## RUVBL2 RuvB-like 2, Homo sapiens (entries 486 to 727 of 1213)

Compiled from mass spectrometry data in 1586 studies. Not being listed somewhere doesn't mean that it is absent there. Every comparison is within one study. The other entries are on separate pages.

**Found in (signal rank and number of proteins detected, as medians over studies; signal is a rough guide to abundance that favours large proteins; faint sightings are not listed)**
  iPSC-derived cardioids; #560 of 4600 (1 study)
  peripheral blood mononuclear cells; #640 of 5900 (5 studies, 150 to 980)
  glioblastoma tumor; #460 of 3100 (1 study)
  A549 cells (Homo sapiens with Severe acute respiratory syndrome coronavirus 2); #530 of 4100 (4 studies, 260 to 700)
  Ishikawa cells; #610 of 5400 (2 studies, 530 to 690)
  lung endothelial cells; #770 of 8500 (1 study)
  PANC-1 and stellate cell co-culture; #390 of 2200 (1 study)
  chronic lymphocytic leukemia cells; #520 of 3800 (3 studies, 360 to 520)
  OE33 cells; #570 of 4600 (2 studies, 200 to 940)
  gingival fibroblasts (Homo sapiens with Human alphaherpesvirus 1); #610 of 5200 (1 study)
  germinal vesicle oocytes; #660 of 6000 (1 study)
  CD4+ CAR-T cells; #600 of 5100 (1 study)
  striatum; #250 of 840 (1 study)
  red blood cells; #230 of 760 (5 studies, 150 to 280)
  umbilical vein endothelial cells; #540 of 4100 (6 studies, 360 to 1300)
  Capan-2 cells; #420 of 2400 (3 studies, 340 to 440)
  kidney endothelial cells; #790 of 8500 (1 study)
  aortic endothelial cells; #670 of 6100 (2 studies, 660 to 680)
  coronary artery endothelial cells; #540 of 3900 (4 studies, 280 to 880)
  skin-derived mast cells; #550 of 4100 (1 study)
  epidermis of skin equivalent; #520 of 3700 (1 study)
  trophoblast stem cells; #620 of 5200 (2 studies, 480 to 760)
  astrocytes (Homo sapiens with Severe acute respiratory syndrome coronavirus 2); #650 of 5600 (1 study)
  NCI-H660 cells; #840 of 9500 (1 study)
  EBC-1 cells; #610 of 5000 (2 studies, 370 to 860)
  bone marrow reticulocytes; #360 of 1700 (1 study)
  PC-3 cells; #670 of 5800 (10 studies, middle half 520 to 830)
  Caki-1 cells; #410 of 2200 (3 studies, 300 to 690)
  hESC-derived organoids; #740 of 7200 (1 study)
  SiHa cells (Homo sapiens with Human papillomavirus type 16); #550 of 3900 (1 study)
  synovial membrane; #730 of 7000 (1 study)
  melanoma; #750 of 7300 (3 studies, 270 to 830)
  HBLAK cells; #430 of 2400 (1 study)
  pancreatic ductal adenocarcinoma xenograft (Homo sapiens with Mus musculus); #470 of 2800 (1 study)
  iPSC-derived cardiomyocytes; #600 of 4600 (8 studies, middle half 470 to 680)
  RERF-LC-KJ cells; #500 of 3300 (1 study)
  OCI cells; #470 of 2900 (1 study)
  HFF-1 cells (Homo sapiens with Human betaherpesvirus 5); #630 of 5100 (1 study)
  IMR-32 cells; #510 of 3200 (1 study)
  SW48 cells; #520 of 3400 (1 study)
  cardiac endothelial cells; #830 of 8400 (1 study)
  iPSC-derived skeletal muscle cells; #310 of 1200 (1 study)
  oocytes; #400 of 1900 (1 study)
  subplate; #260 of 830 (1 study)
  SUIT-2.028 cells; #380 of 1700 (1 study)
  HEL cells; #670 of 5500 (1 study)
  astrocytes (Homo sapiens with Human immunodeficiency virus 1 with Severe acute respiratory syndrome coronavirus 2); #680 of 5600 (1 study)
  pancreatic neuroendocrine neoplasm; #760 of 7000 (1 study)
  colorectal cancer organoids; #620 of 4600 (4 studies, 130 to 1300)
  peripheral blood leukocytes; #580 of 4100 (1 study)
  intestinal organoids; #320 of 1200 (2 studies, 43 to 590)
  SK-OV-3 cells; #530 of 3400 (6 studies, 330 to 740)
  CD3+ T cells; #510 of 3100 (1 study)
  HMC3 cells; #820 of 8100 (2 studies, 450 to 1200)
  MKN cells; #430 of 2200 (1 study)
  cancer-associated fibroblasts; #750 of 6700 (2 studies, 530 to 980)
  ACHN cells; #540 of 3400 (1 study)
  K029A cells; #750 of 6600 (1 study)
  pluripotent stem cell-derived neurons; #590 of 4100 (1 study)
  thyroid gland; #580 of 4000 (3 studies, 470 to 970)
  naive B cells; #530 of 3300 (2 studies, 440 to 620)
  HFE cells; #380 of 1700 (1 study)
  LN-18 cells; #440 of 2300 (1 study)
  regulatory T cells; #520 of 3100 (1 study)
  aortic smooth muscle cells; #680 of 5300 (1 study)
  MRC-5 cells; #560 of 3500 (3 studies, 500 to 790)
  kidney tubulointerstitium; #780 of 6800 (1 study)
  A-498 cells; #690 of 5300 (2 studies, 570 to 810)
  SK-HEP-1 cells; #570 of 3600 (1 study)
  liver endothelial cells; #870 of 8400 (1 study)
  seminal plasma; #260 of 780 (1 study)
  monocytes (Homo sapiens with Zika virus); #510 of 2800 (1 study)
  2-cell embryo; #740 of 6100 (1 study)
  SQ20B cells; #540 of 3200 (1 study)
  SK-BR-3 cells; #720 of 5600 (3 studies, 500 to 1500)
  SiHa cells; #360 of 1400 (1 study)
  B-ALL cells; #410 of 1800 (1 study)
  hCMEC/D3 cells; #710 of 5500 (2 studies, 440 to 990)
  keratinocytes; #620 of 4100 (6 studies, 290 to 840)
  breast tumor; #550 of 3200 (9 studies, middle half 500 to 630)
  valve interstitial cells; #840 of 7600 (1 study)
  H1975 cells; #530 of 3000 (1 study)
  bone marrow plasma cells; #680 of 4900 (2 studies, 420 to 940)
  HFF-1 cells; #670 of 4700 (4 studies, 570 to 840)
  HSC-6 cells; #560 of 3200 (1 study)
  Hs 766T cells; #480 of 2400 (2 studies, 430 to 530)
  BxPC-3 cells; #560 of 3300 (3 studies, 350 to 570)
  PC-3 and PC-3M cells; #500 of 2600 (1 study)
  MCF7-TR cells; #350 of 1300 (1 study)
  2102Ep cells; #560 of 3200 (1 study)
  testicular peritubular cells; #500 of 2600 (2 studies, 490 to 500)
  blood outgrowth endothelial cells; #900 of 8300 (1 study)
  choroid plexus organoids; #790 of 6300 (1 study)
  H226 cells; #560 of 3100 (1 study)
  conventional CD4+ T cells; #550 of 3000 (1 study)
  neuroblastoma cells; #520 of 2700 (2 studies, 470 to 570)
  RPE1 cells; #560 of 3000 (5 studies, 270 to 1000)
  MDA-MB-436 cells; #410 of 1600 (1 study)
  prostate cancer cells; #680 of 4500 (4 studies, 400 to 830)
  infected red blood cells (Plasmodium falciparum with Homo sapiens); #450 of 1900 (1 study)
  prostate tumor xenograft; #400 of 1500 (1 study)
  iPSC-derived neural stem cells (Homo sapiens with Zika virus); #400 of 1500 (1 study)
  H292 cells; #420 of 1700 (1 study)
  lung microvascular endothelial cells; #700 of 4600 (1 study)
  colorectal tumor; #660 of 4000 (5 studies, 360 to 1200)
  CaOV3 cells; #740 of 5000 (1 study)
  SCC61 cells; #600 of 3300 (1 study)
  endometrial organoids; #340 of 1100 (1 study)
  skin fibroblasts; #670 of 4100 (9 studies, middle half 540 to 900)
  LGG275 astrocytoma cells; #770 of 5300 (1 study)
  NUGC cells; #500 of 2200 (1 study)
  bronchial epithelial cells (Homo sapiens with Severe acute respiratory syndrome-related coronavirus); #780 of 5400 (1 study)
  HFE145 cells; #520 of 2400 (1 study)
  intestine; #540 of 2600 (1 study)
  spinal cord; #310 of 820 (1 study)
  cartilage chondrocytes; #600 of 3100 (1 study)
  skin organoid epidermis; #900 of 7100 (1 study)
  melanoma tumor; #560 of 2700 (1 study)
  B cells; #580 of 2900 (3 studies, 410 to 880)
  transplanted colon organoids; #740 of 4700 (1 study)
  WM-266-4 cells; #540 of 2500 (1 study)
  Hs68 cells; #370 of 1200 (1 study)
  HGEK-16 gingival keratinocytes; #610 of 3100 (1 study)
  bronchial epithelial cells (Homo sapiens with Severe acute respiratory syndrome coronavirus 2); #800 of 5400 (1 study)
  lung tumor; #750 of 4700 (5 studies, 540 to 1200)
  786-O cells; #440 of 1600 (3 studies, 320 to 470)
  SEM cells; #990 of 8100 (1 study)
  THP-1 macrophages; #700 of 4000 (10 studies, middle half 520 to 760)
  HGEK-16 gingival keratinocytes (Homo sapiens with Aggregatibacter actinomycetemcomitans); #640 of 3300 (1 study)
  bone marrow; #680 of 3800 (2 studies, 550 to 820)
  pancreatic tumor epithelium; #620 of 3200 (1 study)
  bile duct; #750 of 4600 (1 study)
  WM989-A6-G3 cells; #190 of 280 (1 study)
  kidney organoids; #690 of 3800 (2 studies, 660 to 720)
  myoblasts; #570 of 2700 (2 studies, 490 to 660)
  myoblasts (Homo sapiens with Zika virus); #640 of 3300 (1 study)
  MKN45 cells; #550 of 2400 (1 study)
  OSU-CLL cells; #330 of 840 (1 study)
  coronary artery smooth muscle cells; #680 of 3600 (2 studies, 630 to 730)
  HGEK-16 gingival keratinocytes (Homo sapiens with Aggregatibacter aphrophilus); #650 of 3300 (1 study)
  bone marrow stromal stem cells; #680 of 3700 (1 study)
  spleen; #640 of 3200 (1 study)
  vertebra; #860 of 5700 (1 study)
  ABC-1 cells; #650 of 3300 (1 study)
  frontal lobe; #620 of 3000 (1 study)
  cardiac organoids; #820 of 5200 (2 studies, 770 to 870)
  teratoma; #660 of 3400 (1 study)
  Caki-2 cells; #520 of 2100 (2 studies, 480 to 560)
  pancreatic β-like cell spheroids; #560 of 2400 (1 study)
  proximal tubular epithelial cells; #920 of 6400 (1 study)
  embryo; #400 of 1200 (1 study)
  olfactory mucosa; #670 of 3300 (1 study)
  skeletal muscle myotubes; #680 of 3400 (2 studies, 280 to 1100)
  blood; #540 of 2200 (2 studies, 480 to 610)
  adipocytes; #710 of 3700 (2 studies, 340 to 1100)
  rectal cancer; #740 of 4000 (1 study)
  liver metastasis; #990 of 7000 (1 study)
  WI-38 cells; #590 of 2500 (1 study)
  HGEK-16 gingival keratinocytes (Homo sapiens with Aggregatibacter aphrophilus with Aggregatibacter actinomycetemcomitans); #680 of 3300 (1 study)
  maternal-fetal contact region; #410 of 1200 (1 study)
  LM2 cells; #1000 of 7400 (1 study)
  HMEC-1 cells; #690 of 3300 (1 study)
  hTERT-BJ-5ta fibroblasts; #580 of 2300 (1 study)
  oral squamous cell carcinoma; #810 of 4600 (1 study)
  dermal fibroblasts; #880 of 5300 (10 studies, middle half 670 to 1200)
  intervertebral disc; #450 of 1400 (1 study)
  SCC-25 cells; #690 of 3300 (1 study)
  cardiac microtissue; #700 of 3300 (1 study)
  colon goblet cells; #1000 of 6800 (1 study)
  AGS cells; #880 of 5300 (3 studies, 660 to 910)
  skin mast cells; #660 of 2900 (1 study)
  epidermis; #580 of 2300 (3 studies, 330 to 860)
  alveolar type 2 epithelial cells; #620 of 2600 (1 study)
  intrahepatic cholangiocarcinoma cell lines; #630 of 2700 (1 study)
  intermediate monocytes; #790 of 4100 (1 study)
  RCC4 cells; #980 of 6300 (1 study)
  intestinal epithelial cell monolayers; #910 of 5500 (1 study)
  metastatic pancreatic ductal adenocarcinoma tumor; #1000 of 7000 (1 study)
  OV231 cells; #1000 of 7200 (1 study)
  SK-MEL-239 cells; #850 of 4700 (1 study)
  pelvis; #920 of 5400 (1 study)
  skull; #810 of 4200 (2 studies, 770 to 840)
  H1944 cells; #650 of 2700 (1 study)
  Tig120 fibroblasts; #740 of 3500 (1 study)
  3D bone model; #730 of 3300 (1 study)
  Purkinje cells; #730 of 3400 (1 study)
  bone marrow mesenchymal stromal cells; #880 of 4800 (2 studies)
  adipose tissue mast cells; #690 of 3000 (1 study)
  activated CD4+ T cells; #750 of 3400 (1 study)
  low-density neutrophils; #730 of 3200 (1 study)
  retina; #820 of 4100 (2 studies, 500 to 1100)
  prostate cancer organoids; #1100 of 7100 (1 study)
  PEO1 cells; #1000 of 6300 (1 study)
  right atrium; #930 of 5200 (2 studies, 800 to 1100)
  iPSC-derived microglia; #1000 of 6500 (3 studies, 700 to 1800)
  bronchoalveolar lavage fluid; #480 of 1400 (4 studies, 260 to 740)
  bone marrow stromal cells; #690 of 2800 (2 studies, 610 to 770)
  perirhinal cortex; #910 of 4900 (1 study)
  foreskin fibroblasts; #710 of 3000 (3 studies, 510 to 960)
  meibomian gland carcinoma cells; #800 of 3800 (1 study)
  endometrium; #820 of 4000 (1 study)
  bone marrow mesenchymal progenitor cells; #770 of 3500 (1 study)
  HFF-1 cells (Homo sapiens with Monkeypox virus); #720 of 3000 (1 study)
  dermis; #630 of 2300 (3 studies, 470 to 910)
  blood neutrophils; #810 of 3800 (9 studies, middle half 710 to 1100)
  CD8+ T cells; #640 of 2400 (4 studies, 320 to 750)
  gingival epithelial cells; #440 of 1100 (1 study)
  epithelial cells; #700 of 2900 (1 study)
  hippocampal graft (Homo sapiens with Mus musculus); #1200 of 7600 (1 study)
  podocytes; #690 of 2700 (2 studies, 480 to 890)
  CuFi-5 cells; #810 of 3700 (1 study)
  entorhinal cortex; #920 of 4800 (1 study)
  pancreatic tumor; #950 of 5100 (4 studies, 900 to 980)
  brown adipocytes; #740 of 3100 (1 study)
  pancreatic islets; #910 of 4700 (3 studies, 780 to 1400)
  breast lobules; #400 of 900 (1 study)
  follicular fluid; #420 of 980 (1 study)
  BeWo b30 cells; #870 of 4000 (1 study)
  SNU-475 cells; #440 of 1000 (1 study)
  esophagus; #800 of 3400 (5 studies, 390 to 1000)
  CD8+ T cell clones; #730 of 2800 (1 study)
  intestinal organoid monolayers (Homo sapiens with microbial community); #1100 of 6300 (1 study)
  organotypic epidermis; #1100 of 6700 (1 study)
  left atrial appendage; #650 of 2200 (1 study)
  ascending colon; #660 of 2300 (1 study)
  C3A cells; #810 of 3400 (1 study)
  fibroblasts (Homo sapiens with Human betaherpesvirus 5); #1200 of 6900 (1 study)
  colon; #920 of 4300 (9 studies, middle half 760 to 1300)
  epidermal keratinocytes; #760 of 2900 (3 studies, 700 to 850)
  differentiated SH-SY5Y cells; #510 of 1300 (1 study)
  pancreas; #840 of 3600 (6 studies, 570 to 1100)
  hepatic progenitor cells; #820 of 3400 (1 study)
  monocytes; #760 of 2900 (4 studies, 410 to 1200)
  exocrine pancreas; #1100 of 5800 (2 studies, 1000 to 1100)
  breast; #670 of 2300 (6 studies, 460 to 860)
  cardiac fibroblasts; #800 of 3200 (2 studies, 640 to 960)
  adipose-derived stem cells; #790 of 3100 (1 study)
  dentate gyrus; #990 of 4900 (1 study)
  alveoli; #530 of 1400 (1 study)
  trigeminal ganglion; #680 of 2300 (1 study)
  myocardium; #760 of 2800 (1 study)
  A549-ACE2 cells (Homo sapiens with Severe acute respiratory syndrome-related coronavirus); #1100 of 5700 (1 study)